== FLCN-GFP co-immunoprecipitation from naïve human embryonic stem cells, doxycycline-induced versus uninduced ==

Folliculin (FLCN) is a tumour suppressor that works with its partners FNIP1 and FNIP2 at the lysosome. There it acts on Rag GTPases to control mTORC1 activity and to keep the transcription factor TFE3 out of the nucleus. Here, FLCN-knockout Elf1 human embryonic stem cells held in the naïve pluripotent state carried a doxycycline-inducible FLCN-GFP fusion. Anti-GFP immunoprecipitates from induced cells were compared with those from uninduced cells, to separate proteins that co-purify with FLCN from proteins that bind the beads without it.

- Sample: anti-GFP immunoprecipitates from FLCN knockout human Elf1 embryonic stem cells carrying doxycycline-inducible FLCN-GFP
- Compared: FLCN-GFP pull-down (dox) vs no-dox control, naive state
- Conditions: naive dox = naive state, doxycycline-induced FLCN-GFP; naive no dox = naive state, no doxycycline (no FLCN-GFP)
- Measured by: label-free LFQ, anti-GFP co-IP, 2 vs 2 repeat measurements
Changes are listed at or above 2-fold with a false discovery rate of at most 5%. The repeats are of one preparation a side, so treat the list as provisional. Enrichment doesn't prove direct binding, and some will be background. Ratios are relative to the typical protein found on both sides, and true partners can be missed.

Of 717 proteins compared, 1 was enriched.

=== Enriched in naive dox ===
- FLCN — 170000x, 2/2 agree, q=0.01

One protein passed the test as enriched in the induced pull-down: the FLCN bait itself. Its enormous fold change reflects its near absence from the uninduced control, and it shows that the fusion was expressed and captured. With only two technical replicates per condition, the comparison has limited power. Partners such as FNIP1 and FNIP2 did not pass the test here, so the comparison does not resolve a set of co-purifying interactors beyond the bait.